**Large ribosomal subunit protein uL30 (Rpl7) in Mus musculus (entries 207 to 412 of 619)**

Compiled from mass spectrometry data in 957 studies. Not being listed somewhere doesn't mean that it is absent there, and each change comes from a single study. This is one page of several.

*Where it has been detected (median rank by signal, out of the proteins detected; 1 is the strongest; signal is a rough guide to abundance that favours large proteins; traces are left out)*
- testis  no. 310 of 5200 (9 studies, middle half 230 to 670)
- small intestine epithelium  no. 290 of 4200 (2 studies, 230 to 350)
- calvaria  no. 300 of 4600 (1 study)
- late 1-cell embryo  no. 330 of 5200 (2 studies, 280 to 380)
- MII oocytes  no. 330 of 5200 (3 studies, 260 to 590)
- neocortex  no. 330 of 5100 (1 study)
- MH22a cells  no. 380 of 6300 (1 study)
- kidney (Mus musculus with Mouse kidney parvovirus)  no. 220 of 2100 (1 study)
- activated CD4+ T cells  no. 330 of 4600 (2 studies, 320 to 330)
- thoracic aorta  no. 430 of 7900 (1 study)
- lens fiber cells  no. 230 of 2300 (1 study)
- neural retina  no. 400 of 6200 (2 studies, 310 to 480)
- primary hepatocytes  no. 350 of 4900 (2 studies, 170 to 530)
- liver  no. 340 of 4500 (97 studies, middle half 230 to 510)
- gonadal white adipocytes  no. 440 of 7600 (1 study)
- suprachiasmatic nucleus  no. 200 of 1500 (1 study)
- colon tuft cells  no. 150 of 830 (1 study)
- hepatocytes  no. 380 of 5300 (4 studies, 160 to 760)
- NSC-34 cells  no. 420 of 6300 (1 study)
- cortico-hippocampal neurons  no. 330 of 3800 (1 study)
- cortical astrocytes  no. 330 of 3900 (2 studies, 190 to 470)
- lung  no. 380 of 5000 (22 studies, middle half 240 to 560)
- intestinal villus  no. 170 of 1000 (1 study)
- bone marrow-derived macrophages (Mus musculus with Mycobacterium avium)  no. 250 of 2100 (1 study)
- intestinal smooth muscle  no. 170 of 960 (1 study)
- MC3T3 cells  no. 120 of 480 (1 study)
- bone marrow neutrophils  no. 350 of 3700 (4 studies, 79 to 750)
- lung fibroblasts  no. 480 of 7100 (1 study)
- cortical GFP-negative cells  no. 370 of 3900 (2 studies, 290 to 440)
- right ventricle  no. 410 of 4800 (4 studies, 280 to 780)
- dentate gyrus granule cell layer  no. 360 of 3700 (1 study)
- brain endothelial cells  no. 370 of 3700 (6 studies, 200 to 1000)
- late 2-cell embryo  no. 440 of 5200 (2 studies, 380 to 500)
- brown adipose tissue  no. 380 of 3800 (12 studies, middle half 330 to 520)
- adipose tissue  no. 490 of 6500 (1 study)
- aortic arch  no. 260 of 1700 (3 studies, 250 to 520)
- forebrain  no. 430 of 4700 (2 studies, 310 to 550)
- retina  no. 350 of 3000 (16 studies, middle half 260 to 450)
- bone marrow stromal cells  no. 180 of 800 (1 study)
- circle of Willis  no. 400 of 4000 (1 study)
- frontal cortex  no. 470 of 5400 (2 studies, 340 to 610)
- embryonic heart ventricle  no. 140 of 500 (1 study)
- tibialis anterior muscle  no. 290 of 2000 (3 studies, 280 to 500)
- left ventricle  no. 450 of 4700 (6 studies, 260 to 800)
- cortical cultures  no. 340 of 2700 (2 studies, 340 to 350)
- oocytes  no. 300 of 2000 (7 studies, 150 to 520)
- ML-1 cells  no. 570 of 7000 (1 study)
- full-grown oocytes  no. 390 of 3200 (2 studies, 250 to 530)
- kidney  no. 470 of 4600 (29 studies, middle half 350 to 900)
- muscle  no. 420 of 3500 (3 studies, 250 to 920)
- nucleus pulposus  no. 460 of 4300 (1 study)
- ovary  no. 600 of 6900 (2 studies, 570 to 620)
- N9 microglia  no. 570 of 6300 (1 study)
- pelvis  no. 560 of 6100 (1 study)
- intestine  no. 570 of 6000 (4 studies, 220 to 1000)
- pre-B cells  no. 400 of 3000 (2 studies, 54 to 750)
- skeletal muscle fibers  no. 290 of 1500 (3 studies, 120 to 1000)
- dorsal root ganglion macrophages  no. 320 of 1900 (1 study)
- skeletal muscle  no. 420 of 3000 (16 studies, middle half 360 to 580)
- 4-cell embryo  no. 460 of 3600 (2 studies, 360 to 550)
- gonadal adipose tissue  no. 620 of 6400 (1 study)
- lung neutrophils  no. 490 of 4000 (2 studies, 370 to 610)
- saliva  no. 410 of 2700 (1 study)
- cerebral microvessels  no. 380 of 2300 (1 study)
- liver sinusoidal endothelial cells  no. 640 of 6500 (1 study)
- cerebellum  no. 480 of 3600 (11 studies, middle half 260 to 550)
- bone marrow myeloid cells  no. 140 of 300 (1 study)
- epididymal white adipose tissue  no. 570 of 4800 (5 studies, 220 to 1300)
- subcutaneous white adipose tissue  no. 640 of 6100 (3 studies, 620 to 650)
- hippocampal graft (Homo sapiens with Mus musculus)  no. 720 of 7600 (1 study)
- subcutaneous adipose tissue  no. 660 of 6200 (2 studies, 480 to 830)
- Purkinje cells  no. 440 of 2600 (1 study)
- forearm bone  no. 690 of 6400 (1 study)
- prefrontal cortex  no. 640 of 5600 (4 studies, 530 to 930)
- dentate gyrus  no. 550 of 3800 (2 studies, 530 to 560)
- B cells  no. 690 of 6000 (3 studies, 280 to 980)
- kidney tubules  no. 690 of 6100 (2 studies, 440 to 950)
- intestinal dendritic cells  no. 220 of 580 (1 study)
- blood myeloid cells  no. 710 of 6000 (1 study)
- colonic mucus  no. 360 of 1500 (1 study)
- skeletal muscle endothelial cells  no. 260 of 810 (1 study)
- olfactory bulb  no. 560 of 3600 (3 studies, 430 to 910)
- synovial fluid  no. 420 of 2000 (1 study)
- TtT/GF cells  no. 430 of 2000 (1 study)
- hepatocellular carcinoma tumor  no. 320 of 1100 (1 study)
- heart left ventricle  no. 520 of 2900 (7 studies, 270 to 820)
- brain  no. 690 of 5000 (45 studies, middle half 510 to 910)
- heart  no. 580 of 3400 (36 studies, middle half 450 to 770)
- muscle-tendon junction  no. 590 of 3400 (1 study)
- spleen T cells  no. 590 of 3300 (1 study)
- hippocampal slice culture  no. 430 of 1800 (1 study)
- humerus  no. 160 of 240 (1 study)
- PMJ2-R cells  no. 200 of 370 (1 study)
- cornea  no. 330 of 1000 (2 studies, 300 to 360)
- hippocampus  no. 670 of 4100 (45 studies, middle half 540 to 1000)
- lung endothelial cells  no. 320 of 900 (1 study)
- cerebral cortex  no. 700 of 4400 (16 studies, middle half 540 to 970)
- gastrocnemius muscle  no. 590 of 3100 (6 studies, 540 to 950)
- oocytes and preimplantation embryos  no. 550 of 2600 (1 study)
- cornea (Mus musculus with Homo sapiens)  no. 310 of 830 (1 study)
- cardiomyocytes  no. 460 of 1800 (3 studies, 280 to 510)
- aorta  no. 660 of 3600 (5 studies, 360 to 770)
- visceral adipose tissue  no. 880 of 6300 (2 studies, 440 to 1300)
- extensor digitorum longus muscle  no. 650 of 3400 (2 studies, 460 to 840)
- triceps brachii muscle  no. 510 of 2000 (1 study)
- soleus muscle  no. 670 of 3500 (8 studies, middle half 520 to 790)
- flexor digitorum brevis muscle  no. 470 of 1700 (1 study)
- femur  no. 920 of 6200 (1 study)
- aortic root  no. 580 of 2400 (1 study)
- heart endothelial cells  no. 340 of 820 (1 study)
- sperm  no. 760 of 4200 (3 studies, 760 to 920)
- back skin dermis  no. 510 of 1900 (1 study)
- liver endothelial cells  no. 750 of 4100 (1 study)
- hypothalamus  no. 710 of 3600 (10 studies, middle half 540 to 850)
- mixed forebrain culture  no. 690 of 3300 (1 study)
- astrocytes  no. 1000 of 6800 (2 studies, 770 to 1200)
- spinal cord  no. 700 of 3300 (5 studies, 250 to 1000)
- trachea  no. 440 of 1300 (1 study)
- striatum  no. 870 of 4900 (10 studies, middle half 650 to 940)
- cortex  no. 560 of 2100 (4 studies, 100 to 750)
- 1-cell embryo  no. 620 of 2500 (1 study)
- tear fluid  no. 470 of 1300 (2 studies, 360 to 570)
- thalamus  no. 930 of 5200 (2 studies, 920 to 940)
- motor cortex  no. 590 of 2100 (1 study)
- lacrimal gland  no. 500 of 1500 (1 study)
- tendon  no. 730 of 3000 (2 studies, 580 to 890)
- heart infarct border zone  no. 720 of 2900 (1 study)
- ventral tegmental area  no. 770 of 3200 (1 study)
- ear dermis  no. 600 of 2000 (1 study)
- periodontal ligament  no. 310 of 500 (1 study)
- medial prefrontal cortex  no. 690 of 2400 (1 study)
- quadriceps muscle  no. 790 of 3100 (3 studies, 530 to 1200)
- sciatic nerve  no. 1100 of 5500 (6 studies, 330 to 1700)
- brain interstitial fluid  no. 320 of 510 (1 study)
- gonadal white adipose tissue  no. 500 of 1000 (1 study)
- morula  no. 790 of 2400 (4 studies, 140 to 1300)
- 2-cell embryo  no. 760 of 2200 (1 study)
- round spermatids  no. 1300 of 6100 (2 studies, 230 to 2400)
- type II pneumocytes  no. 680 of 1600 (1 study)
- superior mesenteric artery  no. 850 of 2400 (1 study)
- peripheral nerve  no. 940 of 2900 (1 study)
- diaphragm  no. 1400 of 6100 (1 study)
- feces (microbial community with Mus musculus)  no. 520 of 750 (1 study)
- skin fibroblasts  no. 1400 of 5400 (1 study)
- activated splenocytes  no. 1400 of 5000 (1 study)
- cochlea  no. 690 of 1300 (1 study)
- urine  no. 930 of 2000 (1 study)
- activated T cells  no. 1000 of 2300 (1 study)
- nucleus accumbens  no. 900 of 1700 (4 studies, 590 to 1400)
- cone photoreceptors  no. 740 of 1100 (1 study)
- rectus femoris muscle  no. 1300 of 2700 (1 study)
- medial forebrain bundle  no. 1000 of 1500 (1 study)
- metaphase II oocytes  no. 1100 of 1600 (1 study)
- pancreatic ductal adenocarcinoma xenograft (Homo sapiens with Mus musculus)  no. 1400 of 2800 (1 study)
- cerebrospinal fluid  no. 1300 of 2000 (2 studies, 1000 to 1500)
- mammary xenograft tumor (Homo sapiens with Mus musculus)  no. 2800 of 8100 (1 study)

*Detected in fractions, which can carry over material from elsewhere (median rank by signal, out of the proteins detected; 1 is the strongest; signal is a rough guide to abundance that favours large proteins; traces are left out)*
- testis, 80S ribosomes  no. 17 of 1400 (1 study)
- neocortex, polysomes  no. 26 of 2000 (1 study)
- bone marrow, cytoplasm  no. 52 of 7300 (1 study)
- C2C12 cells, cytoplasm  no. 51 of 6900 (1 study)
- leptotene/zygotene spermatocytes, chromatin  no. 27 of 1700 (1 study)
- embryonic stem cells, mitotic chromosomes  no. 38 of 3100 (1 study)
- neocortex, 80S ribosomes  no. 33 of 2200 (1 study)
- B16-F10 cells, protein aggregates  no. 27 of 1400 (1 study)
- adipocytes, extracellular vesicles  no. 32 of 1800 (1 study)
- brain, extracellular vesicles  no. 40 of 2300 (2 studies, 32 to 47)
- liver, ribosomes  no. 14 of 280 (1 study)
- pluripotent stem cells, chromatin  no. 64 of 5600 (1 study)
- embryonic stem cells, ribosome-associated proteins  no. 24 of 730 (1 study)
- MC3T3-E1 cells, matrix vesicles  no. 36 of 1600 (1 study)
- frontal cortex, synaptosomes  no. 54 of 3000 (1 study)
- kidney, ribosomes  no. 18 of 310 (1 study)
- thymus, ribosomes  no. 16 of 230 (1 study)
- iKras PDAC cells, RNA-bound proteins (OOPS interface)  no. 50 of 2200 (1 study)
- brain, ribosomes  no. 20 of 340 (1 study)
- stem cells, chromatin  no. 71 of 4300 (1 study)
- embryonic stem cells, nucleus  no. 83 of 4200 (3 studies, 35 to 810)
- small intestinal epithelial cells, cytosol  no. 96 of 4900 (1 study)
- Engelbreth-Holm-Swarm sarcoma, extracellular matrix  no. 57 of 1600 (1 study)
- embryonic tissues, ribosomes  no. 34 of 570 (1 study)
- mesothelial cells, cytosol  no. 93 of 4200 (1 study)
- J774 macrophages, light membranes  no. 81 of 3100 (1 study)
- 4T1 cells, small extracellular vesicles  no. 86 of 3300 (2 studies, 73 to 98)
- Neuro-2a cells, soluble fraction  no. 54 of 1300 (1 study)
- embryonic stem cells, cytosol  no. 92 of 3300 (1 study)
- pancreas, extracellular matrix-enriched fraction  no. 56 of 1200 (1 study)
- hepatic stellate cells, cytosol  no. 90 of 3100 (1 study)
- induced regulatory T cells, cell surface  no. 80 of 2400 (1 study)
- tail tendon, high salt/SDS extract  no. 57 of 1100 (1 study)
- dermal microvascular endothelial cells, extracellular vesicles  no. 98 of 3300 (1 study)
- embryonic stem cells, acid-extracted histones  no. 60 of 1200 (1 study)
- cortical neuron soma, soma  no. 130 of 5800 (1 study)
- splenic dendritic cells, intracellular compartment  no. 69 of 1500 (1 study)
- placenta, extracellular vesicles  no. 65 of 1200 (1 study)
- pachytene/diplotene/diakinesis spermatocytes, chromatin  no. 86 of 2000 (1 study)
- bone marrow, membranes  no. 180 of 8500 (1 study)
- mesothelial cells, membranes  no. 150 of 6000 (1 study)
- embryonic stem cells, ribosome pellet  no. 55 of 730 (1 study)
- E0771 LM2 cells, plasma membrane  no. 120 of 3300 (1 study)
- RAW264.7 osteoclast-like cells, extracellular vesicles  no. 51 of 610 (1 study)
- macrophages, ribosomes  no. 80 of 1400 (1 study)
- embryonic stem cells, chromatin  no. 130 of 3500 (5 studies, 27 to 960)
- forebrain, ribosome-enriched fraction  no. 45 of 400 (1 study)
- iKras PDAC cells, OOPS organic phase  no. 120 of 2600 (1 study)
- cytotoxic T cells, extracellular vesicles  no. 92 of 1500 (1 study)
- GT1-7 cells, light organelle pellet  no. 140 of 3500 (1 study)